== Mtap (S-methyl-5'-thioadenosine phosphorylase) in Cavia porcellus [H0UUT5] ==

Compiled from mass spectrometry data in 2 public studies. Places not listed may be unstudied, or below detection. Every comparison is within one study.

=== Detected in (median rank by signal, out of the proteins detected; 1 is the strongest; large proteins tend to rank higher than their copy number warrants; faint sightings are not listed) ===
• choroid — #650 of 6700 (1 study)
• sclera — #910 of 6100 (1 study)
• retina — #1100 of 6600 (1 study)
• cochlea — #490 of 1300 (1 study)